**HUNK (Hormonally up-regulated neu tumor-associated kinase), Homo sapiens**

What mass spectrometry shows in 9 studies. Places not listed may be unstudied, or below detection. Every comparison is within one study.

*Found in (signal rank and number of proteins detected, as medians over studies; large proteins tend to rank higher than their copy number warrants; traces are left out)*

• MO3.13 cells	rank 1200 of 1700 (1 study)
• D283 Med cells	rank 3800 of 9600 (1 study)
• LS180 cells	rank 6200 of 11000 (1 study)
• iPSC-derived dopaminergic neurons	rank 6100 of 8800 (1 study)
• HEK293 cells	rank 6900 of 11000 (1 study)

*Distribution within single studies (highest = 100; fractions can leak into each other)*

• fractions of neural stem cells: cytosol 100, whole 78, nucleus 46

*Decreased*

• hypoxia vs normoxia, both at pH 6.4 [human SW1222 colorectal cancer cells]: 6-fold (n=3)
• acidic pH 6.4 vs pH 7.4, both in hypoxia [human SW1222 colorectal cancer cells]: 4.8-fold (n=3)

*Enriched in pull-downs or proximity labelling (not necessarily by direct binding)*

• IL-12alpha co-IP vs empty vector, both UV-irradiated [co-immunoprecipitates from transfected human cells]: 3.3-fold (n=3)
• IL-23alpha co-IP vs empty vector, both UV-irradiated [co-immunoprecipitates from transfected human cells]: 3.2-fold (n=3)
• EGFP-MAST1 truncation mast27 pull-down vs EGFP alone [GFP-Trap pull-downs from human HEK293 cells overexpressing EGFP-tagged constructs]: quantified only in MAST1 trunc 27 (n=3)
• EGFP-MAST1 truncation mast116 pull-down vs EGFP alone [GFP-Trap pull-downs from human HEK293 cells overexpressing EGFP-tagged constructs]: quantified only in MAST1 trunc 116 (n=3)
• EGFP-MAST1 truncation mast168 pull-down vs EGFP alone [GFP-Trap pull-downs from human HEK293 cells overexpressing EGFP-tagged constructs]: quantified only in MAST1 trunc 168 (n=3)

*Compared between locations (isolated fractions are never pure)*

• nucleus vs cytosol [human neural stem cells]: 2.2-fold lower (n=4)

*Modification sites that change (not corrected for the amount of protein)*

• S585 phosphorylation (P57058): LB-100 (4 µM, 12 h) vs untreated [human SW-480 colorectal adenocarcinoma cells]: 2.5-fold lower (n=4)